# Rattus norvegicus Oxidized low-density lipoprotein receptor 1 (Olr1)

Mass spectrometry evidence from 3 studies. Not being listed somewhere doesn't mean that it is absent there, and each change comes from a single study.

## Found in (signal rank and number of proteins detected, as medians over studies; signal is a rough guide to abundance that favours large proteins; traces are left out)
- cardiomyocyte-neuron co-culture; rank 1400 of 2500 (1 study)
- cardiac fibroblasts; rank 1900 of 2800 (1 study)

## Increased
- iE-DAP (24 h) vs untreated, in rat alveolar macrophage NR8383 cells: 2x (n=4)